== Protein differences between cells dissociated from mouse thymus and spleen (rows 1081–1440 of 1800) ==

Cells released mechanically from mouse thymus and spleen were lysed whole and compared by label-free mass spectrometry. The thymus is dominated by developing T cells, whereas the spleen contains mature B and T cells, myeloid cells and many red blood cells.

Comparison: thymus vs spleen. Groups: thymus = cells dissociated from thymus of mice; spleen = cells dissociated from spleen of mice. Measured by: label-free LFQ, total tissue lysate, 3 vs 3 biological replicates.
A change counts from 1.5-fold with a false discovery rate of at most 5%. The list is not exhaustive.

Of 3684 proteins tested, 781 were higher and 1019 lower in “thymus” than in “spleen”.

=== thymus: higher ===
gene name	protein id	protein name	factor	same direction in
Ppp4r3a	Q6P2K6	Serine/threonine-protein phosphatase 4 regulatory subunit 3A	2.1x	3/3
Nle1	Q8VEJ4	Notchless protein homolog 1	2.1x	3/3
Eif4e3	Q9DBB5	Eukaryotic translation initiation factor 4E type 3	2.1x	3/3
Larp7	Q05CL8	La-related protein 7	2.1x	3/3
Pgm2l1	Q8CAA7	Glucose 1,6-bisphosphate synthase	2.1x	3/3
Nptn	P97300	Neuroplastin	2.1x	3/3
Lyrm4	Q8K215	LYR motif-containing protein 4	2.1x	3/3
Lrch4	Q921G6	Leucine-rich repeat and calponin homology domain-containing protein 4	2.1x	3/3
Ubqln1	Q8R317	Ubiquilin-1	2.1x	3/3
Fasn	P19096	Fatty acid synthase	2.1x	3/3
Cd3d	P04235	T-cell surface glycoprotein CD3 delta chain	2x	3/3
Ddx27	Q921N6	Probable ATP-dependent RNA helicase DDX27	2x	2/2
Umps	P13439	Uridine 5'-monophosphate synthase	2x	3/3
Scaf8	Q6DID3	SR-related and CTD-associated factor 8	2x	3/3
Tuba1b	P05213	Tubulin alpha-1B chain	2x	3/3
Hmgn5	Q9JL35	High mobility group nucleosome-binding domain-containing protein 5	2x	3/3
Luc7l2	Q7TNC4	Putative RNA-binding protein Luc7-like 2	2x	3/3
Chordc1	Q9D1P4	Cysteine and histidine-rich domain-containing protein 1	2x	3/3
Tubb5	P99024	Tubulin beta-5 chain	2x	3/3
Edf1	Q9JMG1	Endothelial differentiation-related factor 1	2x	3/3
Ppme1	Q8BVQ5	Protein phosphatase methylesterase 1	2x	3/3
Etf1	Q8BWY3	Eukaryotic peptide chain release factor subunit 1	2x	3/3
Caprin1	Q60865	Caprin-1	2x	3/3
Psmg1	Q9JK23	Proteasome assembly chaperone 1	2x	3/3
Stk38	Q91VJ4	Serine/threonine-protein kinase 38	2x	3/3
Mark2	Q05512	Serine/threonine-protein kinase MARK2	2x	3/3
Ube2k	P61087	Ubiquitin-conjugating enzyme E2 K	2x	3/3
Arpc1a	Q9R0Q6	Actin-related protein 2/3 complex subunit 1A	2x	3/3
Pitpnb	P53811	Phosphatidylinositol transfer protein beta isoform	2x	3/3
Cdc16	Q8R349	Cell division cycle protein 16 homolog	2x	3/3
Ppp6c	Q9CQR6	Serine/threonine-protein phosphatase 6 catalytic subunit	2x	3/3
Ilvbl	Q8BU33	2-hydroxyacyl-CoA lyase 2	2x	3/3
Ppp2r5a	Q6PD03	Serine/threonine-protein phosphatase 2A 56 kDa regulatory subunit alpha isoform	2x	3/3
Adrm1	Q9JKV1	Proteasomal ubiquitin receptor ADRM1	2x	3/3
Eif2a	Q8BJW6	Eukaryotic translation initiation factor 2A	2x	3/3
Lnpk	Q7TQ95	Endoplasmic reticulum junction formation protein lunapark	2x	3/3
Tars1	Q9D0R2	Threonine--tRNA ligase 1, cytoplasmic	2x	3/3
Septin9	Q80UG5	Septin-9	2x	3/3
Bphl	Q8R164	Serine hydrolase BPHL	2x	3/3
Mrps25	Q9D125	Small ribosomal subunit protein mS25	2x	3/3
Pxn	Q8VI36	Paxillin	2x	3/3
Ddx3x/D1Pas1	Q62167	ATP-dependent RNA helicase DDX3X	2x	3/3
Dbr1	Q923B1	Lariat debranching enzyme	2x	3/3
Igf2r	Q07113	Cation-independent mannose-6-phosphate receptor	2x	3/3
Crkl	P47941	Crk-like protein	2x	3/3
Ccdc25	Q78PG9	Coiled-coil domain-containing protein 25	2x	3/3
Map2k6	P70236	Dual specificity mitogen-activated protein kinase kinase 6	2x	3/3
Uba2	Q9Z1F9	SUMO-activating enzyme subunit 2	2x	3/3
Marcksl1	P28667	MARCKS-related protein	2x	3/3
Oxr1	Q4KMM3	Oxidation resistance protein 1	2x	3/3
Rpap3	Q9D706	RNA polymerase II-associated protein 3	2x	3/3
Ccdc12	Q8R344	Coiled-coil domain-containing protein 12	2x	3/3
Gtf2b	P62915	Transcription initiation factor IIB	2x	3/3
Ube2e1	P52482	Ubiquitin-conjugating enzyme E2 E1	2x	3/3
Kpna3	O35344	Importin subunit alpha-4	2x	3/3
Zcchc8	Q9CYA6	Zinc finger CCHC domain-containing protein 8	2x	3/3
Psmc5	P62196	26S proteasome regulatory subunit 8	2x	3/3
Dnajb6	O54946	DnaJ homolog subfamily B member 6	2x	3/3
Cd247	P24161	T-cell surface glycoprotein CD3 zeta chain	2x	3/3
Aak1	Q3UHJ0	AP2-associated protein kinase 1	2x	3/3
Mepce	Q8K3A9	7SK snRNA methylphosphate capping enzyme	2x	3/3
Cdk4	P30285	Cyclin-dependent kinase 4	2x	3/3
Wdr48	Q8BH57	WD repeat-containing protein 48	2x	3/3
Atxn2l	Q7TQH0	Ataxin-2-like protein	2x	3/3
Wbp2	P97765	WW domain-binding protein 2	2x	3/3
Lrrc40	Q9CRC8	Leucine-rich repeat-containing protein 40	1.9x	3/3
Nosip	Q9D6T0	Nitric oxide synthase-interacting protein	1.9x	3/3
Reps1	O54916	RalBP1-associated Eps domain-containing protein 1	1.9x	3/3
Cnot10	Q8BH15	CCR4-NOT transcription complex subunit 10	1.9x	3/3
Cpsf7	Q8BTV2	Cleavage and polyadenylation specificity factor subunit 7	1.9x	3/3
Smyd3	Q9CWR2	Histone-lysine N-methyltransferase SMYD3	1.9x	3/3
Urod	P70697	Uroporphyrinogen decarboxylase	1.9x	3/3
Arpp19	P56212	cAMP-regulated phosphoprotein 19	1.9x	3/3
FAM120A	Q6A0A9	Constitutive coactivator of PPAR-gamma-like protein 1	1.9x	3/3
Rps15	P62843	Small ribosomal subunit protein uS19	1.9x	3/3
Stn1	Q8K2X3	CST complex subunit STN1	1.9x	3/3
Ppp2r5c	Q60996	Serine/threonine-protein phosphatase 2A 56 kDa regulatory subunit gamma isoform	1.9x	3/3
Elf1	Q60775	ETS-related transcription factor Elf-1	1.9x	3/3
Tnfaip8	Q921Z5	Tumor necrosis factor alpha-induced protein 8	1.9x	3/3
Clic4	Q9QYB1	Chloride intracellular channel protein 4	1.9x	3/3
Hsp90aa1	P07901	Heat shock protein HSP 90-alpha	1.9x	3/3
Arfgap2	Q99K28	ADP-ribosylation factor GTPase-activating protein 2	1.9x	3/3
Fkbp8	O35465	Peptidyl-prolyl cis-trans isomerase FKBP8	1.9x	3/3
Rnf126	Q91YL2	E3 ubiquitin-protein ligase RNF126	1.9x	3/3
Osbpl11	Q8CI95	Oxysterol-binding protein-related protein 11	1.9x	3/3
Cdc23	Q8BGZ4	Cell division cycle protein 23 homolog	1.9x	3/3
Yy1	Q00899	Transcriptional repressor protein YY1	1.9x	3/3
Pdcd5	P56812	Programmed cell death protein 5	1.9x	3/3
Tssc4	Q9JHE7	U5 small nuclear ribonucleoprotein TSSC4	1.9x	3/3
Ablim1	Q8K4G5	Actin-binding LIM protein 1	1.9x	3/3
Ndrg3	Q9QYF9	Protein NDRG3	1.9x	3/3
Ppwd1	Q8CEC6	Peptidylprolyl isomerase domain and WD repeat-containing protein 1	1.9x	3/3
Rnaseh2b	Q80ZV0	Ribonuclease H2 subunit B	1.9x	3/3
Ddx6	P54823	Probable ATP-dependent RNA helicase DDX6	1.9x	3/3
Cacybp	Q9CXW3	Calcyclin-binding protein	1.9x	3/3
Ubqln2	Q9QZM0	Ubiquilin-2	1.9x	3/3
Hmgb3	O54879	High mobility group protein B3	1.9x	3/3
Clpx	Q9JHS4	ATP-dependent clpX-like chaperone, mitochondrial	1.9x	3/3
Stambp	Q9CQ26	STAM-binding protein	1.9x	3/3
Rpl27	P61358	Large ribosomal subunit protein eL27	1.9x	3/3
Pum1	Q80U78	Pumilio homolog 1	1.9x	3/3
Rpl22l1	Q9D7S7	Ribosomal protein eL22-like 1	1.8x	3/3
Ube2m	P61082	NEDD8-conjugating enzyme Ubc12	1.8x	3/3
Elp3	Q9CZX0	Elongator complex protein 3	1.8x	3/3
Lrch3	Q8BVU0	DISP complex protein LRCH3	1.8x	3/3
Seh1l	Q8R2U0	Nucleoporin SEH1	1.8x	3/3
Myo18a	Q9JMH9	Unconventional myosin-XVIIIa	1.8x	3/3
Eefsec	Q9JHW4	Selenocysteine-specific elongation factor	1.8x	3/3
Stk26	Q99JT2	Serine/threonine-protein kinase 26	1.8x	3/3
Zmiz1	Q6P1E1	Zinc finger MIZ domain-containing protein 1	1.8x	2/2
Prmt5	Q8CIG8	Protein arginine N-methyltransferase 5	1.8x	3/3
Hikeshi	Q9DD02	Protein Hikeshi	1.8x	2/2
Maea	Q4VC33	E3 ubiquitin-protein transferase MAEA	1.8x	3/3
Gmfg	Q9ERL7	Glia maturation factor gamma	1.8x	3/3
Nup214	Q80U93	Nuclear pore complex protein Nup214	1.8x	3/3
Synj2bp	Q9D6K5	Synaptojanin-2-binding protein	1.8x	3/3
Gsk3b	Q9WV60	Glycogen synthase kinase-3 beta	1.8x	3/3
Dnajc5	P60904	DnaJ homolog subfamily C member 5	1.8x	3/3
Hccs	P53702	Holocytochrome c-type synthase	1.8x	3/3
Ahsa1	Q8BK64	Activator of 90 kDa heat shock protein ATPase homolog 1	1.8x	3/3
Slc3a2	P10852	Amino acid transporter heavy chain SLC3A2	1.8x	3/3
Saraf	Q8R3Q0	Store-operated calcium entry-associated regulatory factor	1.8x	3/3
Supt6h	Q62383	Transcription elongation factor SPT6	1.8x	3/3
Cd5	P13379	T-cell surface glycoprotein CD5	1.8x	3/3
Csnk2a1	Q60737	Casein kinase II subunit alpha	1.8x	3/3
Fkbp1a	P26883	Peptidyl-prolyl cis-trans isomerase FKBP1A	1.8x	3/3
Ttc9c	Q810A3	Tetratricopeptide repeat protein 9C	1.8x	3/3
Cd47	Q61735	Leukocyte surface antigen CD47	1.8x	3/3
Npm1	Q61937	Nucleophosmin	1.8x	3/3
Gtpbp1	O08582	GTP-binding protein 1	1.8x	3/3
Pycard	Q9EPB4	Apoptosis-associated speck-like protein containing a CARD	1.8x	3/3
Eif2s2	Q99L45	Eukaryotic translation initiation factor 2 subunit 2	1.8x	3/3
Rmdn3	Q3UJU9	Regulator of microtubule dynamics protein 3	1.8x	3/3
Naa50	Q6PGB6	N-alpha-acetyltransferase 50	1.8x	3/3
Q6PIU9	Q6PIU9	Uncharacterized protein FLJ45252 homolog	1.8x	3/3
Ipo9	Q91YE6	Importin-9	1.8x	3/3
Dcaf8	Q8N7N5	DDB1- and CUL4-associated factor 8	1.8x	3/3
Ppp2r2a	Q6P1F6	Serine/threonine-protein phosphatase 2A 55 kDa regulatory subunit B alpha isoform	1.8x	3/3
Pold2	O35654	DNA polymerase delta subunit 2	1.8x	3/3
Kpna4	O35343	Importin subunit alpha-3	1.8x	3/3
Bud23	Q9CY21	18S rRNA (guanine-N(7))-methyltransferase	1.8x	3/3
Thyn1	Q91YJ3	Thymocyte nuclear protein 1	1.8x	3/3
Jpt2	Q6PGH2	Jupiter microtubule associated homolog 2	1.8x	3/3
Psph	Q99LS3	Phosphoserine phosphatase	1.8x	3/3
Nsdhl	Q9R1J0	Sterol-4-alpha-carboxylate 3-dehydrogenase, decarboxylating	1.7x	3/3
Sra1	Q80VJ2	Steroid receptor RNA activator 1	1.7x	3/3
Tubb4b	P68372	Tubulin beta-4B chain	1.7x	3/3
Ube2h	P62257	Ubiquitin-conjugating enzyme E2 H	1.7x	3/3
Rtf1	A2AQ19	RNA polymerase-associated protein RTF1 homolog	1.7x	3/3
Nipsnap1	O55125	Protein NipSnap homolog 1	1.7x	3/3
Nup155	Q99P88	Nuclear pore complex protein Nup155	1.7x	3/3
Ddx20	Q9JJY4	Probable ATP-dependent RNA helicase DDX20	1.7x	3/3
Stip1	Q60864	Stress-induced-phosphoprotein 1	1.7x	3/3
Anp32b	Q9EST5	Acidic leucine-rich nuclear phosphoprotein 32 family member B	1.7x	3/3
Ifngr1	P15261	Interferon gamma receptor 1	1.7x	3/3
Ppp4c	P97470	Serine/threonine-protein phosphatase 4 catalytic subunit	1.7x	3/3
Eif3h	Q91WK2	Eukaryotic translation initiation factor 3 subunit H	1.7x	3/3
Rcn2	Q8BP92	Reticulocalbin-2	1.7x	3/3
Bzw1	Q9CQC6	eIF5-mimic protein 2	1.7x	3/3
Vdac1	Q60932	Non-selective voltage-gated ion channel VDAC1	1.7x	3/3
Nudcd1	Q6PIP5	NudC domain-containing protein 1	1.7x	3/3
Ybx1	P62960	Y-box-binding protein 1	1.7x	3/3
Pstpip1	P97814	Proline-serine-threonine phosphatase-interacting protein 1	1.7x	3/3
Ubxn4	Q8VCH8	UBX domain-containing protein 4	1.7x	3/3
Znf830	Q8R1N0	Zinc finger protein 830	1.7x	3/3
Stxbp5	Q8K400	Syntaxin-binding protein 5	1.7x	3/3
Gmeb1	Q9JL60	Glucocorticoid modulatory element-binding protein 1	1.7x	3/3
Rfc3	Q8R323	Replication factor C subunit 3	1.7x	3/3
Lgals1	P16045	Galectin-1	1.7x	3/3
Ddx19a	Q61655	ATP-dependent RNA helicase DDX19A	1.7x	3/3
Pafah1b1	P63005	Platelet-activating factor acetylhydrolase IB subunit beta	1.7x	3/3
Ipo5	Q8BKC5	Importin-5	1.7x	3/3
Paip1	Q8VE62	Polyadenylate-binding protein-interacting protein 1	1.7x	3/3
Srp68	Q8BMA6	Signal recognition particle subunit SRP68	1.7x	3/3
Ndufa2	Q9CQ75	NADH dehydrogenase [ubiquinone] 1 alpha subcomplex subunit 2	1.7x	3/3
Atp5f1d	Q9D3D9	ATP synthase F(1) complex subunit delta, mitochondrial	1.7x	3/3
Cnpy2	Q9QXT0	Protein canopy homolog 2	1.7x	3/3
Tsg101	Q61187	Tumor susceptibility gene 101 protein	1.7x	3/3

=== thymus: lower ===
symbol	accession	name	factor	same direction in
Ikbkb	O88351	Inhibitor of nuclear factor kappa-B kinase subunit beta	2.5x	3/3
Acss1	Q99NB1	Acetyl-coenzyme A synthetase 2-like, mitochondrial	2.5x	3/3
Dguok	Q9QX60	Deoxyguanosine kinase, mitochondrial	2.5x	3/3
Lamtor1	Q9CQ22	Ragulator complex protein LAMTOR1	2.5x	3/3
Arhgap25	Q8BYW1	Rho GTPase-activating protein 25	2.5x	3/3
Srsf3	P84104	Serine/arginine-rich splicing factor 3	2.5x	3/3
Snrnp70	Q62376	U1 small nuclear ribonucleoprotein 70 kDa	2.5x	3/3
Htra2	Q9JIY5	Serine protease HTRA2, mitochondrial	2.5x	3/3
Grhpr	Q91Z53	Glyoxylate reductase/hydroxypyruvate reductase	2.5x	3/3
Vwa5a	Q99KC8	von Willebrand factor A domain-containing protein 5A	2.5x	3/3
Ivd	Q9JHI5	Isovaleryl-CoA dehydrogenase, mitochondrial	2.5x	3/3
Trnt1	Q8K1J6	CCA tRNA nucleotidyltransferase 1, mitochondrial	2.5x	3/3
Coq5	Q9CXI0	2-methoxy-6-polyprenyl-1,4-benzoquinol methylase, mitochondrial	2.5x	2/2
Itgax	Q9QXH4	Integrin alpha-X	2.5x	2/2
Elmo1	Q8BPU7	Engulfment and cell motility protein 1	2.5x	3/3
Apex1	P28352	DNA repair nuclease/redox regulator APEX1	2.5x	3/3
Cpsf1	Q9EPU4	Cleavage and polyadenylation specificity factor subunit 1	2.5x	3/3
Vps26a	P40336	Vacuolar protein sorting-associated protein 26A	2.5x	3/3
Rac2	Q05144	Ras-related C3 botulinum toxin substrate 2	2.4x	3/3
Arf3/Arf1/Arf2	P61205	ADP-ribosylation factor 3	2.4x	3/3
Rab1a	P62821	Ras-related protein Rab-1A	2.4x	3/3
Adpgk	Q8VDL4	ADP-dependent glucokinase	2.4x	3/3
Strn	O55106	Striatin	2.4x	3/3
Atp2a3	Q64518	Sarcoplasmic/endoplasmic reticulum calcium ATPase 3	2.4x	3/3
Paxx	Q8K0Y7	Protein PAXX	2.4x	2/2
Crip2	Q9DCT8	Cysteine-rich protein 2	2.4x	3/3
Aldh3a2	P47740	Aldehyde dehydrogenase family 3 member A2	2.4x	3/3
Bcas2	Q9D287	Pre-mRNA-splicing factor SPF27	2.4x	3/3
Trappc3	O55013	Trafficking protein particle complex subunit 3	2.4x	3/3
Tra2b	P62996	Transformer-2 protein homolog beta	2.4x	3/3
Herc4	Q6PAV2	Probable E3 ubiquitin-protein ligase HERC4	2.4x	3/3
Gripap1	Q8VD04	GRIP1-associated protein 1	2.4x	3/3
Pnn	O35691	Pinin	2.4x	3/3
Suclg2	Q9Z2I8	Succinate--CoA ligase [GDP-forming] subunit beta, mitochondrial	2.4x	3/3
Lamtor3	O88653	Ragulator complex protein LAMTOR3	2.4x	3/3
Esyt1	Q3U7R1	Extended synaptotagmin-1	2.4x	3/3
Sfxn3	Q91V61	Sideroflexin-3	2.4x	3/3
Eno3	P21550	Beta-enolase	2.4x	2/2
Nln	Q91YP2	Neurolysin, mitochondrial	2.4x	3/3
Alad	P10518	Delta-aminolevulinic acid dehydratase	2.4x	3/3
Sh3bgrl3	Q91VW3	SH3 domain-binding glutamic acid-rich-like protein 3	2.3x	3/3
Pccb	Q99MN9	Propionyl-CoA carboxylase beta chain, mitochondrial	2.3x	3/3
Odr4	Q4PJX1	Protein odr-4 homolog	2.3x	2/2
Arsa	P50428	Arylsulfatase A	2.3x	3/3
Dnaja3	Q99M87	DnaJ homolog subfamily A member 3, mitochondrial	2.3x	3/3
Pgm1	Q9D0F9	Phosphoglucomutase-1	2.3x	3/3
Ctsd	P18242	Cathepsin D	2.3x	3/3
Pcyox1	Q9CQF9	Prenylcysteine oxidase 1	2.3x	3/3
Cmtr1	Q9DBC3	Cap-specific mRNA (nucleoside-2'-O-)-methyltransferase 1	2.3x	3/3
Scly	Q9JLI6	Selenocysteine lyase	2.3x	3/3
Stk10	O55098	Serine/threonine-protein kinase 10	2.3x	3/3
Csk	P41241	Tyrosine-protein kinase CSK	2.3x	3/3
Ndufa12	Q7TMF3	NADH dehydrogenase [ubiquinone] 1 alpha subcomplex subunit 12	2.3x	3/3
Pacsin2	Q9WVE8	Protein kinase C and casein kinase substrate in neurons protein 2	2.3x	3/3
Aup1	P70295	Lipid droplet-regulating VLDL assembly factor AUP1	2.3x	3/3
Ptbp3	Q8BHD7	Polypyrimidine tract-binding protein 3	2.3x	3/3
Gfpt1	P47856	Glutamine--fructose-6-phosphate aminotransferase [isomerizing] 1	2.3x	3/3
Tmem109	Q3UBX0	Voltage-gated monoatomic cation channel TMEM109	2.3x	2/2
Arpc1b	Q9WV32	Actin-related protein 2/3 complex subunit 1B	2.3x	3/3
Uqcrq	Q9CQ69	Cytochrome b-c1 complex subunit 8	2.3x	3/3
Hnrnpd	Q60668	Heterogeneous nuclear ribonucleoprotein D0	2.3x	3/3
Iars2	Q8BIJ6	Isoleucine--tRNA ligase, mitochondrial	2.3x	3/3
Rras	P10833	Ras-related protein R-Ras	2.3x	3/3
Padi2	Q08642	Protein-arginine deiminase type-2	2.3x	3/3
Atp5mg	Q9CPQ8	ATP synthase F(0) complex subunit g, mitochondrial	2.3x	3/3
Dffb	O54788	DNA fragmentation factor subunit beta	2.3x	3/3
Faf2	Q3TDN2	FAS-associated factor 2	2.3x	3/3
Vps25	Q9CQ80	Vacuolar protein-sorting-associated protein 25	2.2x	3/3
Pnpo	Q91XF0	Pyridoxine-5'-phosphate oxidase	2.2x	3/3
Dffa	O54786	DNA fragmentation factor subunit alpha	2.2x	3/3
Prkaa1	Q5EG47	5'-AMP-activated protein kinase catalytic subunit alpha-1	2.2x	3/3
Rps6ka1	P18653	Ribosomal protein S6 kinase alpha-1	2.2x	3/3
Uprt	B1AVZ0	Uracil phosphoribosyltransferase homolog	2.2x	3/3
Psme1	P97371	Proteasome activator complex subunit 1	2.2x	3/3
Lamp1	P11438	Lysosome-associated membrane glycoprotein 1	2.2x	3/3
Mki67	E9PVX6	Proliferation marker protein Ki-67	2.2x	3/3
Ehd1	Q9WVK4	EH domain-containing protein 1	2.2x	3/3
Dstn	Q9R0P5	Destrin	2.2x	3/3
Lbh	Q9CX60	Protein LBH	2.2x	3/3
Pepd	Q11136	Xaa-Pro dipeptidase	2.2x	3/3
Ehd4	Q9EQP2	EH domain-containing protein 4	2.2x	3/3
Mycbp2	Q7TPH6	E3 ubiquitin-protein ligase MYCBP2	2.2x	2/2
Tmem30a	Q8VEK0	Cell cycle control protein 50A	2.2x	3/3
Cat	P24270	Catalase	2.2x	3/3
Pdcd10	Q8VE70	Programmed cell death protein 10	2.2x	3/3
Gstk1	Q9DCM2	Glutathione S-transferase kappa 1	2.2x	3/3
Actr2	P61161	Actin-related protein 2	2.2x	3/3
Ugp2	Q91ZJ5	UTP--glucose-1-phosphate uridylyltransferase	2.2x	3/3
Bpnt1	Q9Z0S1	3'(2'),5'-bisphosphate nucleotidase 1	2.2x	3/3
Exosc4	Q921I9	Exosome complex component RRP41	2.2x	3/3
Lipa	Q9Z0M5	Lysosomal acid lipase/cholesteryl ester hydrolase	2.2x	3/3
Alg5	Q9DB25	Dolichyl-phosphate beta-glucosyltransferase	2.2x	2/2
Acadvl	P50544	Very long-chain specific acyl-CoA dehydrogenase, mitochondrial	2.2x	3/3
Rad23a	P54726	UV excision repair protein RAD23 homolog A	2.2x	3/3
Mocs1	Q5RKZ7	Molybdenum cofactor biosynthesis protein 1	2.2x	2/2
Sipa1	P46062	Signal-induced proliferation-associated protein 1	2.2x	3/3
Rab5c	P35278	Ras-related protein Rab-5C	2.2x	3/3
Sympk	Q80X82	Symplekin	2.2x	3/3
Sh3kbp1	Q8R550	SH3 domain-containing kinase-binding protein 1	2.2x	3/3
Timm9	Q9WV98	Mitochondrial import inner membrane translocase subunit Tim9	2.2x	3/3
Zbtb8os	Q505B7	Protein archease	2.1x	3/3
Mydgf	Q9CPT4	Myeloid-derived growth factor	2.1x	3/3
Spcs1	Q9D958	Signal peptidase complex subunit 1	2.1x	3/3
Nt5c3a	Q9D020	Cytosolic 5'-nucleotidase 3A	2.1x	3/3
Vac14	Q80WQ2	Protein VAC14 homolog	2.1x	3/3
Adam10	O35598	Disintegrin and metalloproteinase domain-containing protein 10	2.1x	3/3
Diablo	Q9JIQ3	Diablo IAP-binding mitochondrial protein	2.1x	3/3
Mtpn	P62774	Myotrophin	2.1x	3/3
Vamp3	P63024	Vesicle-associated membrane protein 3	2.1x	3/3
Prkcb	P68404	Protein kinase C beta type	2.1x	3/3
Dbnl	Q62418	Drebrin-like protein	2.1x	3/3
Hsp90b1	P08113	Endoplasmin	2.1x	3/3
Ufl1	Q8CCJ3	E3 UFM1-protein ligase 1	2.1x	3/3
Arpc3	Q9JM76	Actin-related protein 2/3 complex subunit 3	2.1x	3/3
Tfrc	Q62351	Transferrin receptor protein 1	2.1x	3/3
Cpne3	Q8BT60	Copine-3	2.1x	3/3
Scamp3	O35609	Secretory carrier-associated membrane protein 3	2.1x	3/3
Sun2	Q8BJS4	SUN domain-containing protein 2	2.1x	3/3
Uck1	P52623	Uridine-cytidine kinase 1	2.1x	3/3
Myo1c	Q9WTI7	Unconventional myosin-Ic	2.1x	3/3
Aldoa	P05064	Fructose-bisphosphate aldolase A	2.1x	3/3
Cryl1	Q99KP3	Lambda-crystallin homolog	2.1x	3/3
Copz1	P61924	Coatomer subunit zeta-1	2.1x	3/3
Arpc5	Q9CPW4	Actin-related protein 2/3 complex subunit 5	2.1x	3/3
Sts	P50427	Steryl-sulfatase	2.1x	3/3
Mavs	Q8VCF0	Mitochondrial antiviral-signaling protein	2.1x	3/3
Itga4	Q00651	Integrin alpha-4	2.1x	3/3
Sumo2	P61957	Small ubiquitin-related modifier 2	2.1x	3/3
Bri3bp	Q8BXV2	BRI3-binding protein	2.1x	3/3
Acin1	Q9JIX8	Apoptotic chromatin condensation inducer in the nucleus	2.1x	3/3
Ptpn1	P35821	Tyrosine-protein phosphatase non-receptor type 1	2.1x	3/3
Tbc1d1	Q60949	TBC1 domain family member 1	2.1x	2/2
Copb1	Q9JIF7	Coatomer subunit beta	2.1x	3/3
Pik3cd	O35904	Phosphatidylinositol 4,5-bisphosphate 3-kinase catalytic subunit delta isoform	2.1x	3/3
Tmed5	Q9CXE7	Transmembrane emp24 domain-containing protein 5	2.1x	3/3
Srsf5	O35326	Serine/arginine-rich splicing factor 5	2.1x	3/3
Slc12a6	Q924N4	Solute carrier family 12 member 6	2.1x	3/3
Cyb5b	Q9CQX2	Cytochrome b5 type B	2.1x	3/3
Rab11b/Rab11a	P46638	Ras-related protein Rab-11B	2.1x	3/3
Cisd2	Q9CQB5	CDGSH iron-sulfur domain-containing protein 2	2.1x	3/3
Hspa5	P20029	Endoplasmic reticulum chaperone BiP	2.1x	3/3
Lipe	P54310	Hormone-sensitive lipase	2.1x	2/2
Nup210	Q9QY81	Nuclear pore membrane glycoprotein 210	2.1x	3/3
Safb2	Q80YR5	Scaffold attachment factor B2	2.1x	3/3
Ipcef1	Q5DU31	Interactor protein for cytohesin exchange factors 1	2.1x	2/2
Gnpnat1	Q9JK38	Glucosamine 6-phosphate N-acetyltransferase	2x	3/3
Afg3l2	Q8JZQ2	Mitochondrial inner membrane m-AAA protease component AFG3L2	2x	3/3
Tuba4a	P68368	Tubulin alpha-4A chain	2x	3/3
Ly75	Q60767	Lymphocyte antigen 75	2x	2/2
Ckb	Q04447	Creatine kinase B-type	2x	3/3
Ftl1	P29391	Ferritin light chain 1	2x	3/3
Tma7	Q8K003	Translation machinery-associated protein 7	2x	3/3
Atp5f1e	P56382	ATP synthase F(1) complex subunit epsilon, mitochondrial	2x	3/3
Tor1aip2	Q8BYU6	Torsin-1A-interacting protein 2	2x	2/2
Apeh	Q8R146	Acylamino-acid-releasing enzyme	2x	3/3
Cdk5rap3	Q99LM2	CDK5 regulatory subunit-associated protein 3	2x	3/3
Acad9	Q8JZN5	Complex I assembly factor ACAD9, mitochondrial	2x	3/3
Pik3r4	Q8VD65	Phosphoinositide 3-kinase regulatory subunit 4	2x	3/3
Xrn2	Q9DBR1	5'-3' exoribonuclease 2	2x	3/3
Gatd3	Q9D172	Glutamine amidotransferase-like class 1 domain-containing protein 3, mitochondrial	2x	3/3
Prdx3	P20108	Thioredoxin-dependent peroxide reductase, mitochondrial	2x	3/3
Arl6ip5	Q8R5J9	PRA1 family protein 3	2x	3/3
Tsn	Q62348	Translin	2x	3/3
Lasp1	Q61792	LIM and SH3 domain protein 1	2x	3/3
Mboat7	Q8CHK3	Membrane-bound acylglycerophosphatidylinositol O-acyltransferase MBOAT7	2x	3/3
Tagln2	Q9WVA4	Transgelin-2	2x	3/3
Ergic1	Q9DC16	Endoplasmic reticulum-Golgi intermediate compartment protein 1	2x	3/3
Babam1	Q3UI43	BRISC and BRCA1-A complex member 1	2x	3/3
Gnpda1	O88958	Glucosamine-6-phosphate deaminase 1	2x	3/3
Otulin	Q3UCV8	Ubiquitin thioesterase otulin	2x	3/3
Capns1	O88456	Calpain small subunit 1	2x	3/3
Cap1	P40124	Adenylyl cyclase-associated protein 1	2x	3/3
Bin2	D3Z6Q9	Bridging integrator 2	2x	3/3
Camk2d	Q6PHZ2	Calcium/calmodulin-dependent protein kinase type II subunit delta	2x	3/3
Nqo2	Q9JI75	Ribosyldihydronicotinamide dehydrogenase [quinone]	2x	3/3
Q91V76	Q91V76	Ester hydrolase C11orf54 homolog	2x	3/3
Gpd2	Q64521	Glycerol-3-phosphate dehydrogenase, mitochondrial	2x	3/3
Nfs1	Q9Z1J3	Cysteine desulfurase	1.9x	3/3
Gimap8	Q75N62	GTPase IMAP family member 8	1.9x	3/3

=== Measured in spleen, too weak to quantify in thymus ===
symbol	accession	name	replicates detected
Ugt1a7	Q6ZQM8	UDP-glucuronosyltransferase 1A7	3/3
Cd36	Q08857	Platelet glycoprotein 4	3/3
Anpep	P97449	Aminopeptidase N	3/3